## GOLT1B – Vesicle transport protein GOT1B, Homo sapiens [Q9Y3E0] (entries 1 to 261 of 522)

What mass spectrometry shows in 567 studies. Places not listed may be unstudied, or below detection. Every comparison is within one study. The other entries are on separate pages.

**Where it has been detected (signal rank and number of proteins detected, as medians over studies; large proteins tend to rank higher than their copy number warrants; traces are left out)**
- skin organoid epidermis | no. 370 of 7100 (1 study)
- IMR-90 cells | no. 400 of 7500 (1 study)
- hepatocyte-like cells | no. 350 of 3300 (1 study)
- CD4+ CAR-T cells | no. 500 of 5100 (1 study)
- diffuse intrinsic pontine glioma cells | no. 420 of 2600 (1 study)
- MDA-MB-415 cells | no. 570 of 4000 (1 study)
- iPSC-derived endothelial cells | no. 770 of 6700 (1 study)
- hepatic progenitor cells | no. 560 of 3400 (1 study)
- exocrine pancreas | no. 840 of 6700 (1 study)
- hCMEC/D3 cells | no. 630 of 3200 (1 study)
- 2-cell embryo | no. 890 of 6100 (1 study)
- hTERT-BJ-5ta fibroblasts | no. 550 of 2300 (1 study)
- bone marrow stromal stem cells | no. 730 of 3700 (1 study)
- pancreatic islets | no. 1000 of 6900 (1 study)
- germinal vesicle oocytes | no. 1100 of 6000 (1 study)
- PSN1 cells | no. 1300 of 8900 (1 study)
- articular chondrocytes | no. 1200 of 7200 (1 study)
- cytotrophoblast progenitor cells | no. 780 of 2900 (1 study)
- MKL-1 cells (Homo sapiens with Merkel cell polyomavirus) | no. 940 of 3900 (1 study)
- bone marrow mesenchymal stromal cells | no. 1200 of 5800 (1 study)
- BT-20 cells | no. 980 of 4000 (1 study)
- glioblastoma primary cells | no. 910 of 3200 (1 study)
- liver endothelial cells | no. 1500 of 8400 (1 study)
- cultured adipocytes | no. 1300 of 6000 (1 study)
- 1411H cells | no. 770 of 2100 (1 study)
- AC16 cells | no. 1400 of 6500 (2 studies, 1300 to 1400)
- NCI-H660 cells | no. 1700 of 9500 (1 study)
- blood outgrowth endothelial cells | no. 1600 of 8300 (1 study)
- BE(2)-C cells | no. 1600 of 7400 (1 study)
- kidney endothelial cells | no. 1800 of 8500 (1 study)
- A375R cells | no. 1400 of 5600 (1 study)
- sputum | no. 980 of 2600 (1 study)
- lung endothelial cells | no. 1800 of 8500 (1 study)
- 3D bone model | no. 1100 of 3300 (1 study)
- fibroblasts | no. 1500 of 6000 (4 studies, 1100 to 5000)
- NCI-H23 cells | no. 1500 of 5400 (2 studies, 800 to 2100)
- HMy2.C1R cells | no. 1800 of 7700 (1 study)
- hepatic stellate cells | no. 1600 of 6400 (1 study)
- SW1710 cells | no. 1000 of 2500 (1 study)
- HEK293A cells | no. 1300 of 4400 (1 study)
- brain endothelial cells | no. 1900 of 8500 (1 study)
- iPSC-derived neurons | no. 1800 of 7500 (4 studies, 1300 to 2400)
- HCC1937 cells | no. 1300 of 4100 (1 study)
- glioblastoma cells | no. 1600 of 6400 (3 studies, 1200 to 2100)
- bile duct | no. 1400 of 4600 (1 study)
- bone marrow mesenchymal stem cells | no. 1100 of 2900 (2 studies, 1100 to 1200)
- podocytes | no. 1000 of 2400 (1 study)
- jejunal enteroids | no. 1700 of 6700 (1 study)
- RCC4 cells | no. 1700 of 6300 (1 study)
- sperm | no. 1500 of 4500 (4 studies, 1000 to 1500)
- cardiac endothelial cells | no. 2000 of 8400 (1 study)
- skeletal muscle myotubes | no. 1300 of 3600 (1 study)
- coronary artery endothelial cells | no. 1500 of 4800 (1 study)
- aortic endothelial cells | no. 2100 of 8600 (1 study)
- jejunal enterocytes | no. 1800 of 6200 (1 study)
- synovial fibroblasts | no. 1800 of 6000 (1 study)
- LUHMES cells | no. 1600 of 4700 (2 studies, 1300 to 1800)
- SK-N-BE(2)-C cells | no. 1600 of 4700 (1 study)
- HT-29 cells | no. 2100 of 7500 (5 studies, 520 to 3800)
- iPSC-derived dopaminergic neurons | no. 2300 of 8800 (1 study)
- A549 cells | no. 2000 of 6200 (14 studies, middle half 1400 to 2800)
- SCC13 cells | no. 1700 of 4400 (1 study)
- endothelial colony forming cells | no. 2300 of 8300 (1 study)
- SCC-25 cells | no. 1400 of 3300 (1 study)
- HFF-1 cells (Homo sapiens with Human betaherpesvirus 5) | no. 1800 of 5100 (1 study)
- blastocyst | no. 1900 of 5800 (1 study)
- thoracic aorta | no. 2100 of 6800 (1 study)
- carotid atherosclerotic plaque | no. 1700 of 4400 (1 study)
- intestinal organoid monolayers (Homo sapiens with microbial community) | no. 2000 of 6300 (1 study)
- HepG2 cells | no. 2200 of 7400 (12 studies, middle half 1700 to 2700)
- adipocytes | no. 1600 of 3700 (2 studies, 1300 to 1800)
- CD8+ CAR-T cells | no. 2100 of 6400 (1 study)
- NCI-H838 cells | no. 1400 of 3100 (1 study)
- U2OS cells | no. 1900 of 5400 (11 studies, middle half 1300 to 2800)
- iPSC-derived midbrain dopaminergic neurons | no. 2200 of 6800 (2 studies, 1300 to 3100)
- PNT1A cells | no. 1900 of 5300 (1 study)
- MV4-11 cells | no. 2300 of 7400 (3 studies, 2100 to 3100)
- paraganglioma | no. 1500 of 3500 (1 study)
- THP-1 macrophages | no. 1900 of 4900 (5 studies, 1500 to 3700)
- SGBS preadipocytes | no. 1400 of 2600 (1 study)
- H4 neuroglioma cells | no. 1600 of 3500 (1 study)
- lentoid bodies | no. 2500 of 8700 (1 study)
- gastric tumor tissue | no. 1000 of 1500 (1 study)
- glioblastoma stem cells | no. 1300 of 2500 (1 study)
- MNT-1 cells | no. 2000 of 5800 (2 studies, 1700 to 2400)
- EA.hy926 cells | no. 2400 of 7900 (2 studies, 1700 to 3100)
- iPS cells | no. 2200 of 6600 (2 studies, 1900 to 2500)
- SaOS-2 cells | no. 2300 of 7000 (1 study)
- organotypic epidermis | no. 2200 of 6700 (1 study)
- T-REx-293 cells | no. 2600 of 8900 (1 study)
- cultured cancer cells | no. 2500 of 8300 (1 study)
- EGI-1 cells | no. 2100 of 5800 (1 study)
- hepatocytes | no. 1800 of 4500 (5 studies, 1700 to 3500)
- H1299 cells | no. 2300 of 7300 (3 studies, 2100 to 4500)
- liver sinusoidal endothelial cells | no. 2300 of 6800 (1 study)
- brain | no. 2100 of 5500 (2 studies, 1900 to 2200)
- SK-MEL-147 cells | no. 2500 of 8000 (1 study)
- PEO1 cells | no. 2200 of 6300 (1 study)
- HEK293T cells | no. 2400 of 7200 (16 studies, middle half 2000 to 3600)
- RH36 cells | no. 1800 of 4300 (1 study)
- RPE-1 cells | no. 1300 of 2200 (2 studies, 740 to 1900)
- HUVEC | no. 2400 of 7500 (4 studies, 1500 to 3200)
- WaGa cells (Homo sapiens with Merkel cell polyomavirus) | no. 1800 of 4200 (1 study)
- patient-derived tumoroids | no. 2300 of 6600 (1 study)
- A549 cells (Homo sapiens with Human adenovirus C serotype 5) | no. 2100 of 5600 (1 study)
- dermal fibroblasts | no. 2200 of 5800 (6 studies, 850 to 2900)
- RD cells | no. 2500 of 7700 (2 studies, 2100 to 2900)
- JHOC-5 cells | no. 2300 of 6900 (2 studies, 1800 to 2900)
- RERF-LC-KJ cells | no. 1600 of 3300 (1 study)
- jejunal mucosa | no. 2300 of 6400 (1 study)
- HBLAK cells | no. 1400 of 2400 (1 study)
- lung tumor | no. 2100 of 5200 (2 studies, 1600 to 2600)
- aortic smooth muscle cells | no. 2100 of 5300 (1 study)
- BLM cells | no. 2600 of 7700 (1 study)
- myoblasts | no. 1300 of 2000 (1 study)
- CD8+ T cell clones | no. 1600 of 2800 (1 study)
- DU145 cells | no. 2300 of 6200 (2 studies, 930 to 3700)
- cardiac fibroblasts | no. 1500 of 2400 (1 study)
- pancreatic duct-like organoids | no. 1900 of 3900 (1 study)
- monocyte-derived macrophages | no. 2300 of 5800 (4 studies, 1700 to 2600)
- iPSC-derived cardiomyocyte differentiation culture | no. 2000 of 4400 (1 study)
- induced pluripotent stem cells | no. 2600 of 7700 (11 studies, middle half 2000 to 3200)
- Tig120 fibroblasts | no. 1800 of 3500 (1 study)
- VM-Cub-1 cells | no. 1500 of 2400 (1 study)
- metastatic pancreatic ductal adenocarcinoma tumor | no. 2500 of 7000 (1 study)
- platelets | no. 1800 of 3500 (3 studies, 990 to 2200)
- SNU-387 cells | no. 2400 of 6300 (2 studies, 1900 to 2900)
- prostate cancer cells | no. 2800 of 8400 (2 studies, 2200 to 3400)
- iPSC-derived midbrain progenitor cells | no. 2500 of 6700 (1 study)
- MCF-7 cells | no. 2600 of 7200 (11 studies, middle half 2300 to 3400)
- THP-1 cells (Homo sapiens with Mycobacterium marinum) | no. 1700 of 3100 (1 study)
- HSC-6 cells | no. 1700 of 3200 (1 study)
- Ishikawa cells | no. 2300 of 5400 (2 studies, 1300 to 3200)
- monocytes | no. 1700 of 2800 (1 study)
- THP-1 cells | no. 2000 of 4200 (8 studies, middle half 1200 to 3200)
- adrenal medulla | no. 1500 of 2400 (1 study)
- NCI-H1650 cells | no. 1800 of 3300 (1 study)
- U-87 MG cells | no. 2800 of 7900 (2 studies, 2100 to 3400)
- 2102Ep cells | no. 1800 of 3200 (1 study)
- MIA PaCa-2 cells | no. 2600 of 6900 (4 studies, 1700 to 4300)
- WI-38 cells | no. 1600 of 2500 (1 study)
- iPSC-derived macrophages | no. 2300 of 5300 (3 studies, 1000 to 3500)
- UPMD2 cells | no. 1800 of 3200 (1 study)
- adipose-derived stem cells | no. 1700 of 3100 (1 study)
- sonicate fluid | no. 1600 of 2700 (1 study)
- CuFi-5 cells | no. 1900 of 3700 (1 study)
- brain microvascular endothelial cells | no. 2200 of 4900 (3 studies, 2000 to 2800)
- adrenal gland | no. 2700 of 6900 (2 studies, 1300 to 4000)
- VCaP cells | no. 2600 of 6300 (2 studies, 1400 to 3700)
- Caki-1 cells | no. 1500 of 2200 (1 study)
- H441 cells | no. 2800 of 7700 (2 studies, 2100 to 3600)
- bladder cancer cell lines | no. 2300 of 4900 (1 study)
- LNCaP cells | no. 2600 of 6400 (4 studies, 1100 to 4000)
- occipital artery | no. 2100 of 4200 (1 study)
- Flp-In T-REx 293 cells | no. 3000 of 8300 (1 study)
- myotubes | no. 2000 of 3700 (2 studies, 790 to 3200)
- left ventricle | no. 2600 of 6200 (3 studies, 2400 to 3100)
- monocytes (Homo sapiens with Zika virus) | no. 1800 of 2800 (1 study)
- HFF-1 cells | no. 2500 of 5400 (3 studies, 2000 to 2700)
- NCI-H2030 cells | no. 2500 of 5600 (2 studies, 1400 to 3700)
- PeTa cells | no. 2000 of 3700 (1 study)
- colorectal tumor | no. 3000 of 8000 (2 studies, 2500 to 3500)
- renal proximal tubular epithelial cells | no. 2700 of 6400 (1 study)
- A375 cells | no. 2500 of 5600 (10 studies, middle half 2400 to 2800)
- PC-3 cells | no. 2400 of 5200 (7 studies, 1100 to 5100)
- HFF cells infected with parasites (Toxoplasma gondii with Homo sapiens) | no. 2200 of 4000 (1 study)
- renal proximal tubular epithelial cells (Homo sapiens with BK polyomavirus) | no. 2700 of 6400 (1 study)
- 92-1 cells | no. 1900 of 2900 (1 study)
- breast | no. 2900 of 7300 (1 study)
- UM-UC-3 cells | no. 2200 of 4100 (2 studies, 1700 to 2700)
- pancreatic stellate cells | no. 2300 of 4200 (1 study)
- medulloblastoma tumor | no. 3200 of 8300 (1 study)
- astrocytes | no. 2600 of 5600 (1 study)
- cancer-associated fibroblasts | no. 2800 of 6700 (2 studies, 1600 to 4100)
- SCaBER cells | no. 2600 of 5400 (1 study)
- A549 cells (Homo sapiens with Influenza B virus) | no. 2600 of 5300 (1 study)
- cortical organoids | no. 2000 of 3400 (1 study)
- A549 cells (Homo sapiens with Severe acute respiratory syndrome coronavirus 2) | no. 1900 of 2900 (1 study)
- Caco-2 cells | no. 2500 of 5200 (3 studies, 1600 to 3500)
- skin tumor | no. 2800 of 6500 (1 study)
- myoblasts (Homo sapiens with Zika virus) | no. 2000 of 3300 (1 study)
- SUM159PT cells | no. 2600 of 5500 (3 studies, 2500 to 3700)
- HMC3 cells | no. 3200 of 8100 (2 studies, 2800 to 3600)
- HT-1080 cells | no. 2900 of 6600 (4 studies, 1900 to 5400)
- mesenchymal stem cells | no. 2500 of 4800 (2 studies, 620 to 4300)
- MDA-MB-231 cells | no. 2500 of 5100 (11 studies, middle half 2000 to 3700)
- trophectoderm-like cells | no. 3300 of 8600 (1 study)
- prostate cancer organoids | no. 3000 of 7100 (1 study)
- mature monocyte-derived dendritic cells | no. 2200 of 3800 (1 study)
- primary hepatocytes | no. 2600 of 5400 (2 studies, 2300 to 3000)
- H4 cells | no. 2600 of 5100 (1 study)
- A2780 cells | no. 3100 of 7600 (2 studies, 2600 to 3700)
- MCF10A cells | no. 3100 of 7400 (3 studies, 3000 to 3500)
- CD4+ T cells | no. 3200 of 7700 (2 studies, 2700 to 3600)
- cerebral organoids | no. 3100 of 7200 (2 studies, 2300 to 3900)
- astrocytes (Homo sapiens with Human immunodeficiency virus 1 with Severe acute respiratory syndrome coronavirus 2) | no. 2700 of 5600 (1 study)
- liver metastasis | no. 3000 of 7000 (1 study)
- LN-229 cells | no. 2000 of 2900 (1 study)
- pancreas | no. 2900 of 6300 (2 studies, 2600 to 3200)
- astrocytes (Homo sapiens with Severe acute respiratory syndrome coronavirus 2) | no. 2700 of 5600 (1 study)
- DLD-1 cells | no. 3200 of 7800 (4 studies, 1400 to 5000)
- craniopharyngioma | no. 2200 of 3600 (1 study)
- MelJuSo cells | no. 2600 of 5000 (2 studies, 1400 to 3800)
- MM.1S cells | no. 2900 of 6100 (2 studies, 2700 to 3000)
- pericytes | no. 3000 of 6500 (1 study)
- Hs 578T cells | no. 2700 of 5500 (1 study)
- A431 cells | no. 3300 of 7900 (3 studies, 1800 to 4800)
- liver | no. 2600 of 4900 (9 studies, middle half 2100 to 3200)
- embryonic stem cells | no. 3200 of 7200 (3 studies, 2000 to 5400)
- kidney organoids | no. 2400 of 4200 (1 study)
- KM12 cells | no. 3000 of 6700 (1 study)
- HEK293 cells | no. 3100 of 7100 (23 studies, middle half 2400 to 4000)
- foreskin fibroblasts | no. 2000 of 3000 (3 studies, 440 to 3100)
- monocyte-derived mature dendritic cells | no. 2300 of 3900 (1 study)
- Panc-1 cells | no. 3000 of 6600 (3 studies, 1900 to 3300)
- blood platelets | no. 2300 of 3700 (2 studies, 2000 to 2500)
- placenta barrier model | no. 3100 of 7000 (1 study)
- olfactory neuroepithelial cells | no. 2000 of 2900 (1 study)
- breast tumor | no. 2200 of 3500 (2 studies, 2000 to 2500)
- heart | no. 2500 of 4200 (1 study)
- colorectal cancer organoids | no. 3000 of 6300 (2 studies, 2200 to 3800)
- intracellular in epithelial cells (Pseudomonas aeruginosa with Homo sapiens) | no. 2500 of 4200 (1 study)
- low-grade serous ovarian cancer cells | no. 2200 of 3400 (1 study)
- AML cells | no. 2900 of 5700 (2 studies, 2400 to 3300)
- liver spheroids | no. 2900 of 5900 (1 study)
- mature monocyte-derived dendritic cells (Homo sapiens with human herpesvirus 1) | no. 2300 of 3800 (1 study)
- QBI-293 cells | no. 3200 of 7000 (1 study)
- LX-2 cells | no. 3300 of 7300 (2 studies, 2900 to 3600)
- UPMM3 cells | no. 2200 of 3200 (1 study)
- MRC-5 cells (Homo sapiens with Simian adenovirus Y25 with Severe acute respiratory syndrome coronavirus 2) | no. 2900 of 5900 (1 study)
- 22Rv1 cells | no. 3000 of 6000 (3 studies, 2300 to 3200)
- HPAC cells | no. 3000 of 6100 (1 study)
- mature monocyte-derived dendritic cells (Homo sapiens with human herpesvirus 2) | no. 2400 of 3800 (1 study)
- medulloblastoma | no. 3400 of 7700 (2 studies, 3100 to 3700)
- Calu-3 cells | no. 3300 of 7400 (2 studies, 3000 to 3600)
- iPSC-derived astrocytes | no. 3200 of 6800 (4 studies, 780 to 3400)
- tumor pericytes | no. 2900 of 5600 (1 study)
- pericytes (Homo sapiens with Severe acute respiratory syndrome coronavirus 2) | no. 3100 of 6500 (1 study)
- K029A cells | no. 3100 of 6300 (1 study)
- iPSC-derived cardiomyocytes | no. 3100 of 6400 (4 studies, 410 to 4600)
- Calu-3 cells (Homo sapiens with Severe acute respiratory syndrome coronavirus 2) | no. 3300 of 7400 (3 studies, 1000 to 3900)
- cancer cell lines | no. 3200 of 6600 (1 study)
- Jurkat cells | no. 3400 of 7500 (5 studies, 890 to 3900)
- SW620 cells | no. 3300 of 7200 (2 studies, 2800 to 3900)
- Huh7 xenograft tumor (Homo sapiens with Mus musculus) | no. 2600 of 4400 (1 study)
- pericytes (Homo sapiens with Human immunodeficiency virus 1 with Severe acute respiratory syndrome coronavirus 2) | no. 3200 of 6500 (1 study)
- DKFZ-BT66 cells | no. 3000 of 5700 (1 study)
- HCT116 cells | no. 3500 of 7700 (8 studies, middle half 3100 to 4200)
- bone marrow mesenchymal progenitor cells | no. 2300 of 3500 (1 study)
- HSMM-C3 cells | no. 2500 of 4100 (1 study)
- SW1463 cells | no. 3700 of 8600 (1 study)
- NCI-H292 cells | no. 3100 of 6000 (1 study)
- MEG-01 cells | no. 3400 of 7300 (2 studies)
- HAP1 cells | no. 3400 of 7200 (5 studies, 2100 to 5100)
- substantia nigra | no. 2900 of 5200 (1 study)
- iPSC-derived podocytes | no. 2400 of 3400 (1 study)
- hepatocyte spheroids | no. 2500 of 3700 (1 study)
- skin fibroblasts | no. 2700 of 4400 (5 studies, 1400 to 4000)
- MRC-5 cells | no. 3200 of 5900 (1 study)
- Caco-2 cells (Homo sapiens with Severe acute respiratory syndrome coronavirus 2) | no. 3600 of 7400 (1 study)
- monocyte-derived mature dendritic cells (Homo sapiens with Human alphaherpesvirus 1) | no. 2600 of 3900 (1 study)